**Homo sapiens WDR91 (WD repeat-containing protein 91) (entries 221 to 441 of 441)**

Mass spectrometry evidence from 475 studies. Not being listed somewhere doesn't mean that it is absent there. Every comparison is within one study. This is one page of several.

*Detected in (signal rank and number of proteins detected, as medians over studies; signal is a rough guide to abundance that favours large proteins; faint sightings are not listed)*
• HEK293 cells  #4200 of 7700 (18 studies, middle half 3400 to 4600)
• primary hepatocytes  #3500 of 5400 (2 studies, 3400 to 3700)
• bronchial epithelial cells (Homo sapiens with Severe acute respiratory syndrome coronavirus 2)  #3500 of 5400 (1 study)
• perirhinal cortex  #3400 of 4900 (1 study)
• dentate gyrus  #3400 of 4900 (1 study)
• HL-60 cells  #3700 of 5700 (1 study)
• pericytes (Homo sapiens with Severe acute respiratory syndrome coronavirus 2)  #3900 of 6500 (1 study)
• hippocampal graft (Homo sapiens with Mus musculus)  #4300 of 7600 (1 study)
• iPSC-derived neuronal cells  #4300 of 7600 (1 study)
• HT-29 cells  #4200 of 7500 (3 studies, 2700 to 4800)
• CA1 region of hippocampus  #3600 of 5300 (1 study)
• glioblastoma cells  #4200 of 7200 (3 studies, 2000 to 4500)
• A549 cells  #4500 of 8100 (7 studies, 1800 to 6300)
• germinal vesicle oocytes  #3800 of 6000 (1 study)
• GAMG cells  #4100 of 7000 (2 studies, 3800 to 4400)
• lymphoma cell lines  #4700 of 9100 (1 study)
• HMC3 cells  #4400 of 8100 (2 studies, 3400 to 5500)
• ML-2 cells  #3800 of 5800 (1 study)
• A375 cells  #4400 of 8000 (4 studies, 4300 to 4900)
• induced pluripotent stem cells  #4400 of 7900 (6 studies, 3600 to 5400)
• colorectal tumor  #4500 of 8000 (2 studies, 3500 to 5500)
• MCF7 and T47D cells  #4400 of 7400 (1 study)
• liver endothelial cells  #4700 of 8400 (1 study)
• telencephalic organoids  #3900 of 5900 (1 study)
• KBM-7 cells  #4400 of 7500 (1 study)
• cancer cell lines  #4300 of 7300 (1 study)
• 2-cell embryo  #4000 of 6100 (1 study)
• thoracic aorta  #4200 of 6800 (1 study)
• liver spheroids  #3900 of 5900 (1 study)
• HaCaT cells (Homo sapiens with Human alphaherpesvirus 1)  #4200 of 6600 (1 study)
• cultured cancer cells  #4700 of 8300 (1 study)
• embryonic stem cells  #5000 of 9300 (2 studies, 4800 to 5200)
• synovial fibroblasts  #4000 of 6000 (1 study)
• Merkel cell carcinoma xenograft tumor (Homo sapiens with Mus musculus)  #5300 of 11000 (1 study)
• MM6 cells  #4000 of 5900 (1 study)
• prostate cancer organoids  #4400 of 7100 (1 study)
• PC-3 cells  #4400 of 7200 (4 studies, 2700 to 4800)
• patient-derived tumoroids  #4200 of 6600 (1 study)
• placenta barrier model  #4400 of 7000 (1 study)
• DAOY cells  #4400 of 7000 (1 study)
• iPSC-derived midbrain progenitor cells  #4300 of 6700 (1 study)
• BT-474 cells  #4100 of 6100 (3 studies, 3200 to 5600)
• HAP1 cells  #4600 of 7600 (5 studies, 4000 to 5800)
• double-positive cells  #4000 of 5800 (1 study)
• A549-ACE2 cells (Homo sapiens with Severe acute respiratory syndrome coronavirus 2)  #4200 of 6300 (1 study)
• differentiated neural progenitor cells  #4000 of 5900 (1 study)
• OVCAR-8 cells  #4100 of 6000 (1 study)
• KG-1 cells  #4100 of 6000 (1 study)
• neurons  #4000 of 5800 (1 study)
• Huh7 cells (Homo sapiens with SARS coronavirus)  #4300 of 6500 (1 study)
• prostate cancer cells  #5200 of 9600 (1 study)
• PLB-985 cells  #4100 of 5900 (1 study)
• SK-N-BE(2) cells  #4600 of 7600 (1 study)
• Hep3B2.1-7 cells  #4300 of 6600 (1 study)
• glioma stem cells  #5000 of 8500 (2 studies, 3300 to 6600)
• KM12 cells  #4400 of 6700 (1 study)
• HEK293 Flp-In cells  #5000 of 8400 (1 study)
• 22Rv1 cells  #4500 of 7000 (2 studies, 4100 to 5000)
• aortic endothelial cells  #5000 of 8600 (1 study)
• HUVEC  #5100 of 8900 (2 studies, 4800 to 5400)
• T-REx-293 cells  #5100 of 8900 (1 study)
• liver metastasis  #4600 of 7000 (1 study)
• cardiac endothelial cells  #5000 of 8400 (1 study)
• mesenchymal stem cells  #4500 of 6900 (2 studies, 4200 to 4900)
• iPSC-derived astrocytes (Homo sapiens with JC polyomavirus)  #4700 of 7600 (1 study)
• SW620 cells  #4500 of 6800 (3 studies, 3400 to 4600)
• MAST109 cells  #5100 of 8700 (1 study)
• trophectoderm-like cells  #5100 of 8600 (1 study)
• blood outgrowth endothelial cells  #5000 of 8300 (1 study)
• A549-ACE2 cells  #4400 of 6300 (1 study)
• NCI-H1568 cells  #4700 of 7200 (1 study)
• 1321N1 cells  #5700 of 11000 (1 study)
• KCNR cells  #5200 of 8700 (1 study)
• SUM159PT cells  #4400 of 6400 (1 study)
• endothelial colony forming cells  #5100 of 8300 (1 study)
• VCaP cells  #4700 of 7100 (1 study)
• MDA-MB-231 cells  #4700 of 7000 (2 studies, 2800 to 6500)
• Ewing sarcoma cells  #4800 of 7300 (1 study)
• hepatic stellate cells  #4500 of 6400 (1 study)
• kidney endothelial cells  #5200 of 8500 (1 study)
• MCF7 cells  #5100 of 8300 (5 studies, 4600 to 5400)
• SW480 cells  #5000 of 7900 (1 study)
• NCI-H660 cells  #5500 of 9500 (1 study)
• Mast97 cells  #5300 of 8700 (1 study)
• NCI-H1975 cells  #5000 of 7900 (1 study)
• LP-1 cells  #5100 of 8100 (1 study)
• neural progenitor cells  #4900 of 7500 (2 studies)
• iPSC-derived cardiomyocytes  #6000 of 11000 (1 study)
• SK-MEL-147 cells  #5100 of 8000 (1 study)
• brain endothelial cells  #5300 of 8500 (1 study)
• A431 cells  #5100 of 7900 (1 study)
• lung endothelial cells  #5300 of 8500 (1 study)
• 293T cells  #5000 of 7600 (1 study)
• H1299 cells  #5000 of 7500 (2 studies, 4800 to 5200)
• HaCaT cells  #5200 of 8100 (2 studies, 4400 to 6000)
• 293T cells (Homo sapiens with Severe acute respiratory syndrome coronavirus 2)  #5000 of 7600 (1 study)
• IMR-90 cells  #5000 of 7500 (1 study)
• HT-1080 cells  #5300 of 8200 (1 study)
• foreskin fibroblasts  #5000 of 7200 (1 study)
• HMy2.C1R cells  #5100 of 7700 (1 study)
• Huh7 cells (Homo sapiens with Severe acute respiratory syndrome coronavirus 2)  #5100 of 7600 (1 study)
• mammary xenograft tumor (Homo sapiens with Mus musculus)  #5400 of 8300 (1 study)
• SEM cells  #5300 of 8100 (1 study)
• BT-549 cells  #5200 of 7500 (1 study)
• H441 cells  #5300 of 7600 (1 study)
• SNU-C5 cells (Homo sapiens with Escherichia coli)  #6400 of 9100 (1 study)

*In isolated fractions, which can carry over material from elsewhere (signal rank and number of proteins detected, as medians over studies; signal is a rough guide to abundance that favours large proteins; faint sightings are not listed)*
• A549 cells, late endosomes (Homo sapiens with Influenza A virus)  #1200 of 7200 (1 study)
• retinal pigment epithelium, mitochondria-enriched fraction  #940 of 4100 (1 study)

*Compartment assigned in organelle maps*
• cytosol (UniProt gives early endosome membrane and late endosome membrane)  U2OS cells, NCI-H1568 cells, NCI-H1975 cells, NCI-H2009 cells
• cytosol, including cytoskeleton (UniProt gives early endosome membrane and late endosome membrane)  NCI-H322 cells, U251 cells

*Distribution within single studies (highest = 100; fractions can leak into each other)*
• skin cancer cell lines 100, haematopoietic and lymphoid cancer cell lines 68, central nervous system cancer cell lines 63, kidney cancer cell lines 63, down to pancreas cancer cell lines 33
• HCC1569 cells 100, SK-BR-3 cells 89, HCC70 cells 68, HCC1187 cells 64, down to LCC2 cells 44
• CAL-51 cells 100, BT-20 cells 81, MDA-MB-157 cells 68, HCC1143 cells 65, down to MCF7 cells 37
• OCI-AML3 cells 100, MOLM-13 cells 56, MM1 cells 44, MV4-11 cells 43, down to ME-1 cells 3
• SK-MEL-3 cells 100, SH-4 cells 42, SK-MEL-1 cells 30, A375 cells 22, down to RPMI-7951 cells 11
• COG-LL-355h cells 100, COG-LL-402h cells 82, Kasumi-10 cells 81, COG-LL-394h cells 79, down to HPB-ALL cells 26
• COR-L24 cells 100, KYSE-270 cells 13, TT cells 8
• HEK293T cells 100, HCT116 cells 53, U2OS cells 52, RPE1 cells 39
• Huh7 cells 100, PLC/PRF/5 cells 89, HuH-1 cells 77, HepG2 cells 67, down to HLF cells 23
• SK-MEL-2 cells 100, NCI-H2030 cells 44, K562 cells 44, MCF7 cells 29, down to BLM cells 14
• Huh7 cells 100, PLC/PRF/5 cells 88, HuH-1 cells 77, HepG2 cells 67, down to HLF cells 23
• IGROV1 cells 100, KURAMOCHI cells 57, OVSAHO cells 46, SK-OV-3 cells 24, down to A2780 cells 9
• fractions of neural stem cells: cytosol 100, whole 79, nucleus 38
• NOMO-1 cells 100, MOLM-16 cells 59, K562 cells 43

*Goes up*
• human 22Rv1 prostate cancer cells vs human RWPE-1 benign prostate epithelial cells; 22Rv1 prostate cancer cells vs benign RWPE-1 cells, both in MEM: 1.8× (n=3)
• extracellular vesicles isolated from human amniotic fluid; term vs second trimester gestation: 2.3× (n=6)
• human ASC/TERT1 adipose-derived mesenchymal stem cells carrying a control shRNA vector; osteogenic induction for 14 days vs growth medium (day 0), control shRNA cells: 1.6× (n=3)
• engineered cardiac microtissues from human embryonic stem cell-derived cardiomyocytes and fibroblasts; hESC-macrophage engraftment vs no macrophages, day 3: 3.1× (n=7)
• engineered cardiac microtissues from human embryonic stem cell-derived cardiomyocytes and fibroblasts; hESC-macrophage engraftment vs no macrophages, day 14: 2.5× (n=9)
• human CD4+ T cells infected in vitro with wild-type HIV-1; tazemetostat vs DMSO, wild-type HIV-1 infection: 1.6× (n=6)
• 10-week cortical organoids differentiated from human induced pluripotent stem cells vs human induced pluripotent stem cells (UCLiOO017-A-1 line); cortical organoids (IDMA medium) vs undifferentiated iPSCs: 2.9× (n=3)
• human neural stem cells differentiated in culture for 14 days vs human neural stem cells in culture; 14 days of differentiation (PBS) vs undifferentiated: 2.6× (n=3)
• embryoid bodies differentiated from human HS980 embryonic stem cells vs human HS980 embryonic stem cells; embryoid body differentiation vs undifferentiated stem cells: 1.5× (n=3)
• FACS-sorted erythroid cells from in vitro differentiation of human CD34+ hematopoietic stem and progenitor cells; polychromatophilic stage vs late basophilic stage: 1.5× (n=4)
• FACS-sorted erythroid cells from in vitro differentiation of human CD34+ hematopoietic stem and progenitor cells; orthochromatic stage vs polychromatophilic stage: 1.8× (n=4)
• human HCC827 lung adenocarcinoma cells; gefitinib-resistant HCC827/GR vs parental HCC827: 6.6× (n=3)
• human HMC3 microglial cells; Torin2 (24 h) vs DMSO: 3.3× (n=3)
• induced hepatocytes differentiated from human iPSCs in culture vs human induced pluripotent stem cells; induced hepatocytes vs iPSCs, both control: 2.1× (n=5)
• human hiPSC-derived Ngn2-induced neurons vs human hiPSCs; Ngn2-induced neurons (18 days) vs hiPSCs: 3.7× (n=2)
• H9 human embryonic stem cells differentiating into induced neurons by NGN2 induction; day 4 vs day 0 of neuronal differentiation: 1.4× (n=2)
• H9 human embryonic stem cells differentiating into induced neurons by NGN2 induction; day 6 vs day 0 of neuronal differentiation: 1.6× (n=2)
• H9 human embryonic stem cells differentiating into induced neurons by NGN2 induction; day 8 vs day 0 of neuronal differentiation: 1.8× (n=2)
• H9 human embryonic stem cells differentiating into induced neurons by NGN2 induction; day 10 vs day 0 of neuronal differentiation: 1.8× (n=2)
• H9 human embryonic stem cells differentiating into induced neurons by NGN2 induction; day 12 vs day 0 of neuronal differentiation: 1.7× (n=2)
• human iPSC-derived cells carrying doxycycline-inducible NGN2, cultured feeder-free; day 7 of neuronal induction vs undifferentiated iPSCs: 2.1× (n=3)
• human iPSC-derived cells carrying doxycycline-inducible NGN2, cultured feeder-free; day 14 of neuronal induction vs undifferentiated iPSCs: 1.8× (n=3)
• human KOLF2.1J iPSCs differentiated into neurons in culture; day 3 of neuronal differentiation vs undifferentiated iPSCs: 1.6× (n=5)
• human KOLF2.1J iPSCs differentiated into neurons in culture; day 7 of neuronal differentiation vs undifferentiated iPSCs: 1.8× (n=5)
• human KOLF2.1J iPSCs differentiated into neurons in culture; day 10 of neuronal differentiation vs undifferentiated iPSCs: 2.1× (n=5)
• human KOLF2.1J iPSCs differentiated into neurons in culture; day 14 of neuronal differentiation vs undifferentiated iPSCs: 2.1× (n=5); this study has 2 more such comparisons
• human Ff-I01 iPSCs differentiated into hepatocyte-like cells in 2D culture; day 13 of differentiation vs day 0 iPSCs: 1.4× (n=3)
• lysosomes isolated by Lyso-IP from human K562 CRISPRi cells (total lysosomal extract); MYLIP knockdown vs non-targeting control: 1.9× (n=3)
• liver tissue from patients with hepatocellular carcinoma; hepatocellular carcinoma tumor vs adjacent non-tumor tissue: 1.7× (n=124)
• primary human monocyte-derived macrophages differentiated in vitro from blood CD14+ monocytes; M2c (M-CSF, then IL-10) vs M1 (GM-CSF, then LPS and IFN-γ): 3.3× (n=4)
• monocyte-derived myeloid cells from healthy human blood donors; CAF-induced MDSC vs immature dendritic cells: 1.7× (n=3)
• human PC3 prostate cancer cells vs human RWPE-1 benign prostate epithelial cells; PC3 prostate cancer cells vs benign RWPE-1 cells, both in MEM: 1.6× (n=3)
• human ReNcell neural stem cells differentiated into neurons; day 3 vs day 0 of neuronal induction, 2D culture: 1.6× (n=2)
• human ReNcell neural stem cells differentiated into neurons; day 8 vs day 0 of neuronal induction, 2D culture: 1.9× (n=2)
• human ReNcell neural stem cells differentiated into neurons; day 18 vs day 0 of neuronal induction, 2D culture: 1.8× (n=2)
• human ReNcell neural stem cells differentiated into neurons; day 3 vs day 0 of neuronal induction, 3D culture: 1.5× (n=2); this study has 2 more such comparisons
• skin tape strips from adults with moderate-to-severe atopic dermatitis, abrocitinib arm; abrocitinib 4 weeks vs before treatment, lesional skin: 2.6× (n=11)
• human SW620 colorectal adenocarcinoma cells vs human SW480 colorectal adenocarcinoma cells; SW620 vs SW480 cells: 1.4× (n=3)

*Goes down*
• migrasomes purified from human 786-O renal carcinoma cells; ITM2B knockdown vs control: 1.5× (n=3)
• primary B cells isolated from human peripheral blood and cultured; EBV infection (2 days) vs uninfected: 1.4× (n=3)
• primary B cells isolated from human peripheral blood and cultured; EBV infection (4 days) vs uninfected: 1.5× (n=3)
• surgically resected breast tissue from patients with triple-negative breast cancer; triple-negative breast tumor vs matched adjacent non-tumor tissue: 1.6× (n=9)
• primary chronic lymphocytic leukemia B cells from peripheral blood of patients, cultured ex vivo; 96 h after BCR stimulation vs before stimulation: 1.9× (n=6)
• microdissected parenchymal regions of pancreas from pancreatic ductal adenocarcinoma patients; neoplastic parenchyma vs histologically healthy acinar parenchyma: 2.8× (n=9)
• laser-microdissected epithelial cells from human fallopian tube lesions and high-grade serous carcinoma; STIL vs FOXJ1-negative epithelium: 1.5× (n=8)
• laser-microdissected epithelial cells from human fallopian tube lesions and high-grade serous carcinoma; p53 signature vs FOXJ1-negative epithelium: 1.6× (n=5)
• laser-microdissected epithelial cells from human fallopian tube lesions and high-grade serous carcinoma; invasive carcinoma vs FOXJ1-negative epithelium: 1.9× (n=6)
• human HCT116 colorectal cancer cells; BRG1 knockout after 8 months vs early time point: 1.4× (n=2)
• lysosomes purified from human HEK293T cells; LYSET knockout vs wild type: 3.1× (n=3)
• human HFF-1 foreskin fibroblasts; HCMV infection (72 h) vs mock, in wild-type cells: 2× (n=4)
• human induced pluripotent stem cells 201B7 vs human dermal fibroblasts HDF1388 in culture; iPSC 201B7 vs parental dermal fibroblasts: 2.9× (n=3)
• human Ff-I01 iPSCs differentiated into hepatocyte-like cells in 2D culture; day 4 of differentiation vs day 0 iPSCs: 1.4× (n=2)
• human Ff-I01 iPSCs differentiated into hepatocyte-like cells in 2D culture; day 7 of differentiation vs day 0 iPSCs: 1.3× (n=3)
• human K029A melanoma cells; chronic BRAF-inhibitor resistant vs parental, both DMSO-treated: 3.2× (n=3)
• human K562 chronic myeloid leukemia cells and their imatinib-resistant derivative ImR; imatinib-resistant ImR vs parental K562, both drug-free: 1.4× (n=4)
• human LM3 hepatocellular carcinoma cells; MALAT1 knockdown vs negative control: quantified only in control (n=3)
• in vitro polarized macrophages derived from blood monocytes of healthy donors; M1 polarization (LPS + IFN-gamma) vs M2 polarization (IL-4 + IL-13): 2.3× (n=3)
• human NCI-H1944 lung adenocarcinoma cells; IFN-γ (24 h) vs no IFN-γ, both with PTP4A1 siRNA: 1.3× (n=3)
• human NCI-H1944 lung adenocarcinoma cells; IFN-γ (48 h) vs no IFN-γ, both with PTP4A1 siRNA: 1.4× (n=3)
• laser-microdissected cells from formalin-fixed prostate tissue of a patient with signet ring cell carcinoma; signet ring carcinoma cells vs non-cancerous epithelial cells: 2.4× (n=3)
• human induced pluripotent stem cell-derived retinal pigment epithelium monolayers; 48 h after enzymatic dissociation vs undissociated monolayer: 1.4× (n=3)
• human U251 glioblastoma cells under continuous temozolomide treatment; temozolomide for 21 days vs untreated: 1.6× (n=5)
• human UM-Chor1 chordoma cells expressing Cas9; TBXT-inhibiting DARPin D4 vs control DARPin E3_5, both with non-targeting sgRNA: 1.5× (n=3)

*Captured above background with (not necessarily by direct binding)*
• streptavidin pull-downs of biotinylated proteins from human cells with doxycycline-inducible TurboID fusions; RAF1 catalytic domain-TurboID vs GFP-TurboID, both in full medium: 2× (n=3)
• APEX2 proximity-labelling streptavidin pull-downs from human HEK293 Flp-In T-REx cells; APEX2-ULK1 vs APEX2 alone, both with non-targeting siRNA: 4.1× (n=3)
• streptavidin pull-downs of biotinylated proteins from human Flp-In T-REx 293 cells expressing TurboID fusions; TurboID-TMEM192 vs cytosolic TurboID-NES, both after starvation and replenishment: 66× (n=3)
• lysosome immunoprecipitations from human 293T cells expressing tagged TMEM192; TMEM192-3xHA vs TMEM192-2xFLAG IP, in TECPR2 mutant cells: quantified only in MUT HA LysoIP (n=4)
• BioID streptavidin pull-downs from human HEK293T cells; TRMT112-BirA* pull-down vs BirA* alone: 3.2× (n=5)
• BioID streptavidin pull-downs from human HEK293T cells; TRMT112-BirA* pull-down vs eGFP-BirA*: 2.5× (n=5)
• streptavidin pull-downs of APEX2-biotinylated proteins from human HEK293T cells; lysosomal APEX2 (LAMP1) vs cytosolic APEX2 (NES): 3× (n=3)
• streptavidin pull-downs of APEX2-biotinylated proteins from human HEK293T cells; late endosome/lysosome APEX2 (LAMTOR1) vs cytosolic APEX2 (NES): 2.2× (n=3)
• streptavidin pull-downs of APEX2-labelled proteins from human HEK293T cells expressing APEX2 fusion constructs; wild-type ZFP36L1-APEX2 pull-down vs GFP-APEX2 control: 2.3× (n=3)
• anti-AATF immunoprecipitates from human KMS-27 multiple myeloma cells vs anti-IgG immunoprecipitates from human KMS-27 multiple myeloma cells; AATF pull-down vs normal IgG control: quantified only in AATF IP (n=4)
• anti-rabbit IgG and antibody pull-downs from human PC-3M prostate cancer cells; anti-KMT9α pull-down vs rabbit IgG: quantified only in KMT9α IP (n=3)
• APEX2 proximity-labelling streptavidin pull-downs from human U2OS Flp-In T-REx cells expressing mitochondria-anchored FRB-FIS1; APEX2-ULK1 wild type vs APEX2 alone, both tethered to mitochondria: 3.9× (n=3)
• APEX2 proximity-labelling streptavidin pull-downs from human U2OS Flp-In T-REx cells expressing mitochondria-anchored FRB-FIS1; APEX2-ULK1-K46I vs APEX2 alone, both tethered to mitochondria: 2.9× (n=3)

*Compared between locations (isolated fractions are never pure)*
• Homo sapiens A549 cells; late vs early endosomes, infected without amphotericin B: 2.4× higher (n=3)
• Homo sapiens; primary adipocytes vs stromal vascular fraction: 1.9× lower (n=7)
• archival FFPE triple-negative breast cancer tissue, laser-microdissected cellular neighborhoods; immune-enriched vs tumor-enriched cellular neighborhood: 1.9× higher (n=4)
• Homo sapiens CD4+ T cells; nucleus vs cytosol, resting cells: 3.4× lower (n=3)
• Homo sapiens CD4+ T cells; membrane/organelle fraction vs cytosol, resting cells: 1.7× lower (n=3)
• laser-microdissected epithelial cells from human fallopian tube lesions and high-grade serous carcinoma; FOXJ1-positive vs FOXJ1-negative epithelium: 1.9× lower (n=25)
• Homo sapiens; foreskin fibroblasts vs H9 embryonic stem cells: 1.3× higher (n=3)
• Homo sapiens; foreskin fibroblasts vs HS980 embryonic stem cells: 1.4× higher (n=3)
• Homo sapiens; HLE cells vs PH5CH hepatocytes: 1.8× lower (n=3)
• Homo sapiens; HT-29 cells vs iPSCs: 1.4× lower (n=3)
• Homo sapiens; liver sinusoidal endothelial cells vs hepatocytes: 5.2× lower (n=3)
• human neural stem cells; nucleus vs whole cell input: 2.1× lower (n=4)
• human neural stem cells; nucleus vs cytosol: 2.7× lower (n=4)
• Homo sapiens; skull vs pelvis: 1.5× lower (n=15)

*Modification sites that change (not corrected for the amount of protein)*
• S256 phosphorylation (A4D1P6): human foreskin fibroblast HFF-1 cells; monkeypox virus infection (24 h) vs mock: 2.8× higher (n=5)
• S256 phosphorylation (A4D1P6): human pluripotent stem cells differentiating into cerebral organoids; 4 days vs 0 min of differentiation: 1.7× lower (n=4)
• S256 phosphorylation (A4D1P6): human pluripotent stem cells differentiating into cerebral organoids; 8 days vs 0 min of differentiation: 1.6× lower (n=4)
• S269 phosphorylation (A4D1P6): human BL-2 Burkitt lymphoma cells; 30 min anti-IgM stimulation vs unstimulated, both with DMSO solvent: 1.6× higher (n=2)
• S293 phosphorylation (A4D1P6): human BL-2 Burkitt lymphoma cells; 30 min anti-IgM stimulation vs unstimulated, both with DMSO solvent: 4× higher (n=2)
• S323 phosphorylation (A4D1P6): human BL-2 Burkitt lymphoma cells; 30 min anti-IgM stimulation vs unstimulated, both with DMSO solvent: 1.5× higher (n=2)
• T299 phosphorylation (A4D1P6): human BL-2 Burkitt lymphoma cells; 30 min anti-IgM stimulation vs unstimulated, both with DMSO solvent: 5.2× higher (n=2)